**SCO2908, Metallo-beta-lactamase domain-containing protein in Streptomyces coelicolor**

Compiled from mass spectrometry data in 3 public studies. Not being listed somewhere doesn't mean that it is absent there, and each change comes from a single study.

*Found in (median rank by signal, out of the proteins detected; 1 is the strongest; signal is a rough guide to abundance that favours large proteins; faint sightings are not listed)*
cultured cells  rank 1000 of 1900 (2 studies, 900 to 1200)

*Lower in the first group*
strain 2H1A vs wild type [Streptomyces coelicolor colonies grown on SFM agar]: 1.6x (n=3)
strain 9H1A vs wild type [Streptomyces coelicolor colonies grown on SFM agar]: 1.7x (n=3)